## PF3D7_1022900 (CDGSH iron-sulfur domain-containing protein, putative), Plasmodium falciparum

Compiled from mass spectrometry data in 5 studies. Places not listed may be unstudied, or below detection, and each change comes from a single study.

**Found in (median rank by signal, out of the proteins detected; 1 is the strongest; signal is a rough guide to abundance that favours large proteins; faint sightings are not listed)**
cultured cells (Plasmodium falciparum with Homo sapiens): #700 of 2500 (1 study)
gametocytes: #1100 of 4300 (1 study)
cultured cells: #1700 of 3800 (2 studies, 950 to 2400)
asexual blood stage (Plasmodium falciparum with Homo sapiens): #3600 of 5900 (1 study)

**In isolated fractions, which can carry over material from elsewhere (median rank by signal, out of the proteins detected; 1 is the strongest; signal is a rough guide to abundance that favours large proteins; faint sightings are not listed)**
gametocytes, 45-60% sucrose fraction: #180 of 1700 (1 study)
gametocytes, 35-45% sucrose fraction: #190 of 1700 (1 study)